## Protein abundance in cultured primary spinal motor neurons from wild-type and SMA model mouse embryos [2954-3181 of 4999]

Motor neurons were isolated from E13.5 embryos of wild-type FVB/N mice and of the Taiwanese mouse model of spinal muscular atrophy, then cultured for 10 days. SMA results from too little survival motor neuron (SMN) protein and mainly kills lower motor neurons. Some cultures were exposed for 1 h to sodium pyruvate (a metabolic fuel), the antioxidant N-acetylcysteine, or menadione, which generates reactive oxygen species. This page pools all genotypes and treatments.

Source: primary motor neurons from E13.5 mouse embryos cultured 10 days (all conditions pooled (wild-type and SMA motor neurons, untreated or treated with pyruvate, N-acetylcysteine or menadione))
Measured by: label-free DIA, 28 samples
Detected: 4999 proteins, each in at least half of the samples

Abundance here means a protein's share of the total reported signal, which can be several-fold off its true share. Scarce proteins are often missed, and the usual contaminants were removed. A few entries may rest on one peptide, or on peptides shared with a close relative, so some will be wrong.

Washc1 [Q8VDD8]  40 ppm
Fbxo2 [Q80UW2]  40 ppm
Tmem120a [Q8C1E7]  40 ppm
Erlin1 [Q91X78]  40 ppm
Commd9 [Q8K2Q0]  40 ppm
Pmm2 [Q9Z2M7]  40 ppm
Akt3 [Q9WUA6]  40 ppm
Fnta [Q61239]  40 ppm
Lsm4 [Q9QXA5]  40 ppm
Prpsap1 [Q9D0M1]  40 ppm
Dtymk [P97930]  40 ppm
Srr [Q9QZX7]  40 ppm
Snx5 [Q9D8U8]  40 ppm
Hbs1l [Q69ZS7]  40 ppm
Rasgrp2 [Q9QUG9]  40 ppm
Ptpra [P18052]  40 ppm
Rap2b [P61226]  40 ppm
Chp1 [P61022]  40 ppm
Chmp6 [P0C0A3]  40 ppm
Nudt9 [Q8BVU5]  40 ppm
Ssbp1 [Q9CYR0]  40 ppm
Mthfd1l [Q3V3R1]  40 ppm
Hspbp1 [Q99P31]  40 ppm
Acap2 [Q6ZQK5]  40 ppm
Armc8 [Q9DBR3]  40 ppm
Brinp1 [Q920P3]  40 ppm
Foxk2 [Q3UCQ1]  39 ppm
Dner [Q8JZM4]  39 ppm
Sst [P60041]  39 ppm
Cttnbp2nl [Q99LJ0]  39 ppm
Babam1 [Q3UI43]  39 ppm
Ripor1 [Q68FE6]  39 ppm
Adam23 [Q9R1V7]  39 ppm
Ppp6r3 [Q922D4]  39 ppm
C1qtnf4 [Q8R066]  39 ppm
Mcm6 [P97311]  39 ppm
Snapin [Q9Z266]  39 ppm
Kalrn [A2CG49]  39 ppm
Golga2 [Q921M4]  39 ppm
Syt7 [Q9R0N7]  39 ppm
Cybc1 [Q3TYS2]  39 ppm
Sort1 [Q6PHU5]  39 ppm
Vwa8 [Q8CC88]  39 ppm
Adcy8 [P97490]  39 ppm
Ankfy1 [Q810B6]  39 ppm
Adissp [Q9D1K7]  39 ppm
Tmed8 [Q3UHI4]  39 ppm
Lrfn4 [Q80XU8]  39 ppm
Grsf1 [Q8C5Q4]  39 ppm
Csnk1d [Q9DC28]  39 ppm
Spock1 [Q62288]  39 ppm
Selenbp1 [P17563]  39 ppm
Rap1gap2 [Q5SVL6]  39 ppm
Mrps26 [Q80ZS3]  39 ppm
Timm10b [Q9WV96]  39 ppm
Rad23a [P54726]  39 ppm
Pip4p1 [Q3TWL2]  39 ppm
Septin8 [Q8CHH9]  39 ppm
Alg9 [Q8VDI9]  39 ppm
Spg21 [Q9CQC8]  39 ppm
Nfia [Q02780]  39 ppm
Creg1 [O88668]  39 ppm
Ctc1 [Q5SUQ9]  39 ppm
Niban2 [Q8R1F1]  39 ppm
Tut7 [Q5BLK4]  39 ppm
FAM120A [Q6A0A9]  39 ppm
Zfpl1 [Q9DB43]  39 ppm
Fam177a1 [Q8BR63]  39 ppm
Rnaset2a/Rnaset2b [C0HKG5]  39 ppm
Vps50 [Q8CI71]  39 ppm
Lrrfip2 [Q91WK0]  39 ppm
Arl15 [Q8BGR6]  39 ppm
Abhd10 [Q6PE15]  39 ppm
Dnajb2 [Q9QYI5]  39 ppm
Pdpr [Q7TSQ8]  39 ppm
Usp39 [Q3TIX9]  39 ppm
Mbnl1 [Q9JKP5]  39 ppm
Amacr [O09174]  39 ppm
Eef1akmt2 [Q9D853]  38 ppm
Mtnd5 [P03921]  38 ppm
Fnbp1l [Q8K012]  38 ppm
Syt11 [Q9R0N3]  38 ppm
Hs2st1 [Q8R3H7]  38 ppm
Abhd4 [Q8VD66]  38 ppm
Rims3 [Q80U57]  38 ppm
Rabggtb [P53612]  38 ppm
Bpgm [P15327]  38 ppm
Cyth2 [P63034]  38 ppm
Pter [Q60866]  38 ppm
Cdh3 [P10287]  38 ppm
Bmerb1 [Q8R1Y2]  38 ppm
Snx15 [Q91WE1]  38 ppm
Ndufb6 [Q3UIU2]  38 ppm
Tjp2 [Q9Z0U1]  38 ppm
Cfap20 [Q8BTU1]  38 ppm
Smarca2 [Q6DIC0]  38 ppm
Golga7 [Q91W53]  38 ppm
Actr3b [Q641P0]  38 ppm
Asph [Q8BSY0]  38 ppm
Lrrfip1 [Q3UZ39]  38 ppm
Znrd2 [P56873]  38 ppm
Hdac2 [P70288]  38 ppm
Diras1 [Q91Z61]  38 ppm
Syvn1 [Q9DBY1]  38 ppm
Hars2 [Q99KK9]  38 ppm
Cntn3 [Q07409]  38 ppm
Pnpla8 [Q8K1N1]  38 ppm
Mrpl16 [Q99N93]  38 ppm
Camsap2 [Q8C1B1]  38 ppm
Rap2c [Q8BU31]  38 ppm
Brsk2 [Q69Z98]  38 ppm
Mtss1 [Q8R1S4]  38 ppm
Pelp1 [Q9DBD5]  38 ppm
Prcp [Q7TMR0]  38 ppm
Mpdz [Q8VBX6]  38 ppm
Actl6a [Q9Z2N8]  38 ppm
Isoc2a [P85094]  38 ppm
Mrps5 [Q99N87]  38 ppm
Cops7a [Q9CZ04]  38 ppm
Lsm12 [Q9D0R8]  38 ppm
Adcyap1r1 [P70205]  38 ppm
Ncoa5 [Q91W39]  38 ppm
Stk38 [Q91VJ4]  38 ppm
Mrpl22 [Q8BU88]  38 ppm
Pclo [Q9QYX7]  38 ppm
Tm2d2 [Q8R0I4]  38 ppm
Mrps15 [Q9DC71]  38 ppm
Syt3 [O35681]  38 ppm
Pck2 [Q8BH04]  38 ppm
Smarcd1 [Q61466]  38 ppm
Mmaa [Q8C7H1]  38 ppm
Hip1r [Q9JKY5]  38 ppm
Stxbp6 [Q8R3T5]  38 ppm
Me3 [Q8BMF3]  38 ppm
Cyp46a1 [Q9WVK8]  38 ppm
Mms19 [Q9D071]  38 ppm
Uck2 [Q99PM9]  38 ppm
Ate1 [Q9Z2A5]  38 ppm
Fahd1 [Q8R0F8]  38 ppm
Plod3 [Q9R0E1]  37 ppm
Gstz1 [Q9WVL0]  37 ppm
Necab1 [Q8BG18]  37 ppm
Hspa14 [Q99M31]  37 ppm
Ciao1 [Q99KN2]  37 ppm
Slc6a6 [O35316]  37 ppm
Nup54 [Q8BTS4]  37 ppm
Peg10 [Q7TN75]  37 ppm
Elovl5 [Q8BHI7]  37 ppm
Rab8b [P61028]  37 ppm
Mt3 [P28184]  37 ppm
Ppm1l [Q8BHN0]  37 ppm
Tbpl1 [P62340]  37 ppm
Parva [Q9EPC1]  37 ppm
Vps28 [Q9D1C8]  37 ppm
Ssu72 [Q9CY97]  37 ppm
Fbxo41 [Q6NS60]  37 ppm
Cntnap4 [Q99P47]  37 ppm
Mrpl43 [Q99N89]  37 ppm
Ube3c [Q80U95]  37 ppm
Nrbp1 [Q99J45]  37 ppm
Ankmy2 [Q3TPE9]  37 ppm
Vasp [P70460]  37 ppm
Arhgef12 [Q8R4H2]  37 ppm
Rad21 [Q61550]  37 ppm
Ilkap [Q8R0F6]  37 ppm
Sh3bgrl2 [Q8BG73]  37 ppm
Pgs1 [Q8BHF7]  37 ppm
Pef1 [Q8BFY6]  37 ppm
Nkiras2 [Q9CR56]  37 ppm
Nup58 [Q8R332]  37 ppm
Tfcp2 [Q9ERA0]  37 ppm
Vma22 [Q8VE99]  37 ppm
Gprasp1 [Q5U4C1]  37 ppm
Acp6 [Q8BP40]  37 ppm
Wrnip1 [Q91XU0]  37 ppm
Slc25a36 [Q922G0]  37 ppm
Gga3 [Q8BMI3]  37 ppm
Ptcd3 [Q14C51]  37 ppm
Thyn1 [Q91YJ3]  37 ppm
Dhrs7 [Q9CXR1]  37 ppm
Nisch [Q80TM9]  37 ppm
Psmb9 [O35522]  37 ppm
Amt [Q8CFA2]  37 ppm
Tigar [Q8BZA9]  37 ppm
Gtf2f1 [Q3THK3]  37 ppm
Col12a1 [Q60847]  37 ppm
Pofut1 [Q91ZW2]  36 ppm
Pdpk1 [Q9Z2A0]  36 ppm
Vps53 [Q8CCB4]  36 ppm
Bcl2l1 [Q64373]  36 ppm
Prkcd [P28867]  36 ppm
Uqcc1 [Q9CWU6]  36 ppm
Mlf2 [Q99KX1]  36 ppm
Mab21l1 [O70299]  36 ppm
Nub1 [P54729]  36 ppm
Nebl [Q9DC07]  36 ppm
Bace1 [P56818]  36 ppm
Elp5 [Q99L85]  36 ppm
Asic1 [Q6NXK8]  36 ppm
Synj2bp [Q9D6K5]  36 ppm
Cstf2t [Q8C7E9]  36 ppm
Supt5h [O55201]  36 ppm
Dgke [Q9R1C6]  36 ppm
Pla2g15 [Q8VEB4]  36 ppm
Adi1 [Q99JT9]  36 ppm
Thtpa [Q8JZL3]  36 ppm
Gpr107 [Q8BUV8]  36 ppm
Mtmr2 [Q9Z2D1]  36 ppm
Smap2 [Q7TN29]  36 ppm
Eif2b1 [Q99LC8]  36 ppm
Mrps27 [Q8BK72]  36 ppm
Gk [Q64516]  36 ppm
Pick1 [Q62083]  36 ppm
Cdk16 [Q04735]  36 ppm
Limch1 [Q3UH68]  36 ppm
Bcar1 [Q61140]  36 ppm
Mia3 [Q8BI84]  36 ppm
Slc44a2 [Q8BY89]  36 ppm
Selenot [P62342]  36 ppm
Opa3 [Q505D7]  36 ppm
Ddt [O35215]  36 ppm
Anapc4 [Q91W96]  36 ppm
Snx11 [Q91WL6]  36 ppm
Mycbp [Q9EQS3]  36 ppm
Mpp1 [P70290]  36 ppm
Prpf38a [Q4FK66]  36 ppm
Rem2 [Q8VEL9]  36 ppm
Isca1 [Q9D924]  36 ppm